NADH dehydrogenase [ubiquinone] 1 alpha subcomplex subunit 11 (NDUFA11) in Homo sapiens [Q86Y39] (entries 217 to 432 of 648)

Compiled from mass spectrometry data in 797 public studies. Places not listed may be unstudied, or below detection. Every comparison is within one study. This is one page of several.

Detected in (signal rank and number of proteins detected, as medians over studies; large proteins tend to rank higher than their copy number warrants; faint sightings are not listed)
liver sinusoidal endothelial cells | rank 2600 of 6800 (1 study)
MUTZ-3 cells | rank 2000 of 4200 (1 study)
GP2d cells | rank 2400 of 6200 (1 study)
cardiac endothelial cells | rank 2900 of 8400 (1 study)
HaCaT cells | rank 1400 of 2100 (3 studies, 1000 to 2300)
2-cell embryo | rank 2500 of 6100 (1 study)
293T cells (Homo sapiens with Severe acute respiratory syndrome coronavirus 2) | rank 2700 of 7600 (1 study)
low-grade serous ovarian cancer cells | rank 1800 of 3400 (1 study)
K562 cells | rank 2600 of 6500 (14 studies, middle half 1900 to 3100)
HCT116 cells | rank 2400 of 5600 (22 studies, middle half 1900 to 3500)
A431 cells | rank 2800 of 7900 (3 studies, 2700 to 4400)
stem cell-derived cardiomyocyte aggregates | rank 2000 of 4000 (1 study)
JHOC-5 cells | rank 2600 of 6900 (2 studies, 2000 to 3300)
carotid atherosclerotic plaque | rank 2100 of 4400 (1 study)
pancreatic tumor | rank 2800 of 7600 (1 study)
temporal lobe | rank 2000 of 3800 (1 study)
myospheres | rank 1600 of 2500 (1 study)
SH-SY5Y cells | rank 2800 of 7500 (9 studies, middle half 2100 to 4300)
craniopharyngioma | rank 2000 of 3600 (1 study)
cholangiocytes | rank 2800 of 7500 (1 study)
transplanted colon organoids | rank 2700 of 6700 (1 study)
white matter | rank 2000 of 3600 (3 studies, 1600 to 2200)
N/TERT-1 keratinocytes | rank 2700 of 6900 (1 study)
pancreatic islets | rank 2700 of 6900 (1 study)
monocyte-derived macrophages | rank 2500 of 5800 (3 studies, 2100 to 2500)
HPAC cells | rank 2600 of 6100 (1 study)
aortic smooth muscle cells | rank 2400 of 5300 (1 study)
SW1710 cells | rank 1700 of 2500 (1 study)
brown adipocytes | rank 1800 of 3100 (1 study)
intracellular in epithelial cells (Pseudomonas aeruginosa with Homo sapiens) | rank 2100 of 4200 (1 study)
lung endothelial cells | rank 3000 of 8500 (1 study)
A549 cells (Homo sapiens with Influenza A virus) | rank 2800 of 7100 (4 studies, 2500 to 6000)
RKO cells | rank 2400 of 5200 (3 studies, 1700 to 3200)
skin fibroblasts | rank 2200 of 4400 (3 studies, 2200 to 4700)
IGROV1 cells | rank 2400 of 5200 (1 study)
mesenchymal stem cells | rank 2300 of 4800 (2 studies, 980 to 3600)
MCF-7 cells | rank 2700 of 6500 (16 studies, middle half 2000 to 3800)
cultured breast cell line | rank 2800 of 6900 (1 study)
HCT-15 cells | rank 2500 of 5400 (1 study)
PC-3 cells | rank 2600 of 5800 (6 studies, 2000 to 3600)
OV81.2 cells | rank 2900 of 7200 (1 study)
HT-1080 cells | rank 2700 of 6600 (2 studies, 1800 to 3600)
HEK293 cells | rank 2800 of 6900 (31 studies, middle half 1700 to 3500)
VCaP cells | rank 2700 of 6300 (2 studies, 2400 to 3000)
Huh7 xenograft tumor (Homo sapiens with Mus musculus) | rank 2200 of 4400 (1 study)
HepAD38 cells | rank 2200 of 4400 (1 study)
iPSC-derived astrocytes | rank 2800 of 6800 (4 studies, 2500 to 3400)
astrocytes | rank 2400 of 4800 (2 studies, 2300 to 2400)
SK-N-BE(2) cells | rank 2800 of 6800 (2 studies, 1900 to 3700)
C-28/I2 cells | rank 2100 of 3800 (1 study)
astrocytes (Homo sapiens with Severe acute respiratory syndrome coronavirus 2) | rank 2600 of 5600 (1 study)
SU.86.86 cells | rank 3100 of 7900 (1 study)
neural stem cells | rank 3200 of 8400 (2 studies, 2900 to 3400)
coronary artery endothelial cells | rank 2200 of 3900 (2 studies, 2100 to 2300)
CaOV3 cells | rank 2500 of 5000 (1 study)
LN-229 cells | rank 1900 of 2900 (1 study)
astrocytes (Homo sapiens with Human immunodeficiency virus 1 with Severe acute respiratory syndrome coronavirus 2) | rank 2600 of 5600 (1 study)
lung tumor | rank 2800 of 6600 (3 studies, 1600 to 3500)
DU145 cells | rank 2800 of 6200 (2 studies, 2000 to 3500)
MIA PaCa-2 cells | rank 2900 of 6800 (5 studies, 2200 to 4900)
SK-N-SH cells (Homo sapiens with Severe acute respiratory syndrome coronavirus 2) | rank 2400 of 4600 (1 study)
liver endothelial cells | rank 3200 of 8400 (1 study)
retinal pigment epithelium | rank 3000 of 7100 (1 study)
brain endothelial cells | rank 3200 of 8500 (1 study)
high-grade glioma | rank 2400 of 4600 (1 study)
H4 cells | rank 2500 of 5100 (1 study)
hepatocyte spheroids | rank 2000 of 3200 (3 studies, 1800 to 2000)
AML cells | rank 2700 of 5800 (4 studies, 1300 to 4500)
TIG-3 cells | rank 2900 of 6700 (1 study)
QBI-293 cells | rank 3000 of 7000 (1 study)
blood neutrophils | rank 2300 of 4200 (4 studies, 1400 to 3100)
U251 cells | rank 2400 of 4500 (2 studies, 1400 to 3400)
THP-1 macrophages | rank 2700 of 5500 (5 studies, 1900 to 4700)
SK-OV-3 cells | rank 2500 of 4900 (2 studies, 1900 to 3100)
naive T cells | rank 2600 of 5400 (1 study)
glioblastoma cells | rank 3000 of 6800 (4 studies, 1400 to 4300)
enteroids | rank 2900 of 6300 (1 study)
dentate gyrus | rank 2500 of 4900 (1 study)
ChiPS4 cells | rank 2200 of 3900 (1 study)
nasal epithelium ALI culture (Homo sapiens with Severe acute respiratory syndrome coronavirus 2) | rank 2400 of 4300 (1 study)
cancer-associated fibroblasts | rank 3000 of 6700 (2 studies, 2000 to 3900)
OVCAR-8 cells | rank 3000 of 6600 (1 study)
sonicate fluid | rank 1900 of 2700 (1 study)
stratum corneum | rank 2200 of 3500 (1 study)
A549 cells | rank 3000 of 6700 (22 studies, middle half 1900 to 3600)
neuroepithelial stem cells | rank 2100 of 3200 (1 study)
breast tumor | rank 2800 of 5700 (2 studies, 1800 to 3700)
A375 cells | rank 2800 of 6100 (11 studies, middle half 2100 to 3500)
22Rv1 cells | rank 2700 of 5600 (6 studies, 2100 to 3600)
HAP1 cells | rank 3100 of 7100 (7 studies, 1500 to 4800)
umbilical vein endothelial cells | rank 2800 of 5900 (3 studies, 2700 to 4000)
hepatic stellate cells | rank 2900 of 6400 (1 study)
gastric cancer cell lines | rank 3200 of 7500 (1 study)
intestinal epithelial cell monolayers | rank 2700 of 5500 (1 study)
SW1463 cells | rank 3400 of 8600 (1 study)
MelJuSo cells | rank 3000 of 6700 (1 study)
pancreas | rank 2900 of 6300 (2 studies, 2200 to 3700)
HEL cells | rank 2800 of 5500 (1 study)
nasal epithelium ALI culture | rank 2400 of 4300 (1 study)
cervical squamous cell carcinoma cells | rank 3000 of 6300 (1 study)
THP-1 cells | rank 2700 of 5100 (9 studies, middle half 2000 to 2800)
femoral artery | rank 2300 of 3600 (1 study)
pancreatic duct-like organoids | rank 2700 of 5200 (2 studies, 2300 to 3100)
QH cells | rank 2200 of 3500 (1 study)
iPSC-derived neuronal cells | rank 3300 of 7600 (1 study)
CD4+ T cells | rank 3300 of 7700 (2 studies, 1400 to 5300)
A673 cells | rank 2900 of 5900 (2 studies, 2800 to 3100)
pericytes | rank 3100 of 6500 (1 study)
Ewing sarcoma cells | rank 3200 of 7300 (1 study)
ES-2 cells | rank 2600 of 4800 (1 study)
bone marrow mesenchymal stromal cells | rank 2600 of 4800 (2 studies, 1600 to 3700)
NCI-H1568 cells | rank 3200 of 7200 (1 study)
peripheral blood mononuclear cells | rank 2900 of 5900 (3 studies, 1600 to 3800)
AsPC-1 cells | rank 3100 of 6700 (1 study)
cultured cancer cells | rank 3500 of 8300 (1 study)
WaGa cells (Homo sapiens with Merkel cell polyomavirus) | rank 2400 of 4000 (1 study)
LS1034 cells | rank 3400 of 7900 (1 study)
patient-derived glioblastoma cells | rank 2500 of 4100 (1 study)
limbal epithelial stem cells | rank 2500 of 4100 (1 study)
SaOS-2 cells | rank 2800 of 5400 (2 studies, 2100 to 3500)
KM12C cells | rank 3200 of 6800 (1 study)
THP-1 cells (Homo sapiens with Semliki Forest virus) | rank 2700 of 4900 (1 study)
Jurkat cells | rank 3200 of 7000 (6 studies, 1600 to 4400)
LX-2 cells | rank 3300 of 7300 (2 studies, 2700 to 3900)
KMS-34 cells | rank 2600 of 4700 (1 study)
embryonic stem cells | rank 3500 of 8100 (4 studies, 1400 to 6400)
OCI-AML3 cells | rank 2500 of 4100 (1 study)
LGG275 astrocytoma cells | rank 2800 of 5300 (1 study)
HBEC3-KT cells | rank 2700 of 4600 (1 study)
OE33 cells | rank 2900 of 5500 (1 study)
NBL-S cells | rank 2500 of 3900 (1 study)
H1299 cells | rank 3400 of 7500 (2 studies, 2000 to 4800)
kidney endothelial cells | rank 3600 of 8500 (1 study)
placenta barrier model | rank 3300 of 7000 (1 study)
blood outgrowth endothelial cells | rank 3600 of 8300 (1 study)
SW620 cells | rank 3300 of 6800 (3 studies, 1500 to 4000)
induced neurons | rank 3300 of 7000 (4 studies, 2100 to 3600)
NIH:OVCAR-3 cells | rank 2800 of 4900 (1 study)
HMC3 cells | rank 3600 of 8100 (2 studies, 3100 to 4100)
Hep3B2.1-7 cells | rank 3200 of 6600 (1 study)
cortical organoids | rank 2800 of 4900 (3 studies, 1600 to 3200)
MDA-MB-231 cells | rank 2900 of 5100 (11 studies, middle half 2200 to 4300)
AGS cells | rank 3300 of 6500 (2 studies, 2900 to 3700)
HMy2.C1R cells | rank 3600 of 7700 (1 study)
induced pluripotent stem cells | rank 3600 of 7900 (10 studies, middle half 2200 to 4000)
pericytes (Homo sapiens with Human immunodeficiency virus 1 with Severe acute respiratory syndrome coronavirus 2) | rank 3300 of 6500 (1 study)
PEO1 cells | rank 3200 of 6300 (1 study)
embryoid bodies | rank 2800 of 4700 (1 study)
HFF-1 cells (Homo sapiens with Human betaherpesvirus 5) | rank 2900 of 5100 (1 study)
skin-derived mast cells | rank 2600 of 4100 (1 study)
HL-60 cells | rank 3100 of 5800 (2 studies, 2600 to 3600)
pericytes (Homo sapiens with Severe acute respiratory syndrome coronavirus 2) | rank 3400 of 6500 (1 study)
U-87 MG cells | rank 3700 of 7900 (2 studies, 2500 to 4900)
SW1990 cells | rank 3500 of 7000 (1 study)
SW480 cells | rank 3600 of 7400 (6 studies, 2300 to 4500)
bronchoalveolar lavage fluid | rank 2800 of 4600 (1 study)
NCI-H929 cells | rank 3900 of 8500 (1 study)
A-498 cells | rank 3600 of 7400 (1 study)
breast | rank 3600 of 7300 (1 study)
colorectal adenoma | rank 3400 of 6300 (2 studies, 3200 to 3500)
MKL-1 cells (Homo sapiens with Merkel cell polyomavirus) | rank 2700 of 3900 (1 study)
MM.1S cells | rank 3100 of 5400 (5 studies, 1900 to 3500)
giant cell tumor of bone cells | rank 3600 of 7000 (1 study)
induced hepatocytes | rank 3300 of 5900 (1 study)
KURAMOCHI cells | rank 3000 of 5100 (1 study)
UM-UC-3 cells | rank 2800 of 4100 (2 studies, 2000 to 3500)
germinal vesicle oocytes | rank 3300 of 6000 (1 study)
gingival fibroblasts (Homo sapiens with Human alphaherpesvirus 1) | rank 3100 of 5200 (1 study)
lentoid bodies | rank 4000 of 8700 (1 study)
MOLT-4 cells | rank 3200 of 5600 (2 studies, 3100 to 3300)
JJN-3 cells | rank 4000 of 8400 (1 study)
colon organoids | rank 3200 of 5400 (2 studies, 2100 to 4200)
A549-ACE2 cells (Homo sapiens with Severe acute respiratory syndrome-related coronavirus) | rank 3300 of 5700 (1 study)
lung microvascular endothelial cells | rank 3000 of 4600 (1 study)
kidney tubular epithelial cells | rank 4200 of 9200 (1 study)
metastatic pancreatic ductal adenocarcinoma tumor | rank 3700 of 7000 (1 study)
brain microvascular endothelial cells | rank 3600 of 6500 (2 studies, 2900 to 4300)
EA.hy926 cells | rank 3900 of 7900 (2 studies, 3000 to 4900)
hTERT RPE-1 cells | rank 3900 of 7800 (2 studies, 3400 to 4400)
A549 cells (Homo sapiens with Simian adenovirus Y25 with Severe acute respiratory syndrome coronavirus 2) | rank 3600 of 6400 (1 study)
head and neck squamous cell carcinoma tumor | rank 4300 of 9200 (1 study)
A549-ACE2 cells | rank 3500 of 6000 (2 studies, 3400 to 3500)
NT2-D1 cells | rank 3200 of 5000 (1 study)
bone marrow mesenchymal stem cells | rank 3800 of 7100 (1 study)
exocrine pancreas parenchyma | rank 3500 of 5900 (1 study)
bladder cancer cell lines | rank 3200 of 4900 (1 study)
iPSC-derived retinal pigment epithelium | rank 4000 of 7600 (1 study)
LM3 cells | rank 3300 of 5300 (1 study)
Flp-In 293 cells | rank 4000 of 7700 (1 study)
osteosarcoma cells | rank 3900 of 7100 (1 study)
Huh7 cells (Homo sapiens with MERS coronavirus) | rank 3800 of 6900 (1 study)
SUM159PT cells | rank 3400 of 5400 (2 studies, 3300 to 3400)
CD34+ hematopoietic stem/progenitor cells | rank 3900 of 7000 (1 study)
keratinocytes | rank 3100 of 4600 (2 studies, 2900 to 3400)
CD8+ CAR-T cells | rank 3700 of 6400 (1 study)
A549-ACE2 cells (Homo sapiens with Severe acute respiratory syndrome coronavirus 2) | rank 3600 of 6000 (2 studies)
melanoma | rank 3600 of 6100 (2 studies, 3400 to 3900)
osteoblasts | rank 3900 of 7100 (1 study)
synovial fibroblasts | rank 3700 of 6000 (1 study)
THP-1 macrophages (Homo sapiens with Vaccinia virus) | rank 4000 of 7200 (1 study)
LNCaP AI cells | rank 3900 of 6700 (1 study)
Panc-1 cells | rank 3900 of 6600 (5 studies, 2300 to 5500)
iPSC-derived cardiac cells | rank 4000 of 6800 (1 study)
PNT1A cells | rank 3500 of 5300 (1 study)
Huh7 cells (Homo sapiens with SARS coronavirus) | rank 3900 of 6500 (1 study)
MCF7 and T47D cells | rank 4200 of 7400 (1 study)
U1 cells (Homo sapiens with Human immunodeficiency virus 1) | rank 4000 of 6400 (1 study)
glioma stem cells | rank 4600 of 8500 (2 studies, 4200 to 4900)
foreskin fibroblasts | rank 4700 of 9000 (1 study)
EGI-1 cells | rank 3800 of 5800 (1 study)
NCI-H292 cells | rank 3800 of 6000 (1 study)
EBC-1 cells | rank 4200 of 7100 (1 study)
KCNR cells | rank 4700 of 8700 (1 study)
brain organoids (Homo sapiens with Oropouche virus) | rank 3600 of 5200 (1 study)
MRC-5 cells | rank 3900 of 5900 (1 study)
cancer cell lines | rank 4100 of 6600 (1 study)